**Spc25 – Kinetochore protein Spc25 in Rattus norvegicus**

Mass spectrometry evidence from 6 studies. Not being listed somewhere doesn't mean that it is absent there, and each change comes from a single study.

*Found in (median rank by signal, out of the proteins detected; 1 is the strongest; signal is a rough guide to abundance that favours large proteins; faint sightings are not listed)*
INS-1E cells	#2700 of 10000 (1 study)
astrocytes	#2000 of 3700 (1 study)
INS-1 832/13 cells	#1900 of 3200 (1 study)
heart primordium	#3500 of 7200 (1 study)
INS-1 cells	#3200 of 5000 (1 study)
primitive heart tube	#4000 of 7100 (1 study)

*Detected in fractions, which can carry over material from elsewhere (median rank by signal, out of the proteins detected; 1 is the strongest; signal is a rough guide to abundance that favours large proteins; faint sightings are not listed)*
INS-1E cells, cytoplasm	#1700 of 6800 (1 study)

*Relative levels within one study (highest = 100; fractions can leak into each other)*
fractions of INS-1E cells: cytoplasm 100, whole 50, nucleus 13, membranes 6

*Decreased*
3 days of differentiation vs undifferentiated myoblasts, in membrane-enriched fraction of rat L6 myoblast cell line differentiated into myotubes: 1.4-fold (n=3)

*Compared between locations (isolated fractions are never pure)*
cytoplasm vs total lysate, in Rattus norvegicus INS-1E cells: 1.5-fold higher (n=3)
membrane fraction vs total lysate, in Rattus norvegicus INS-1E cells: 9.4-fold lower (n=3)
nucleus vs total lysate, in Rattus norvegicus INS-1E cells: 4-fold lower (n=3)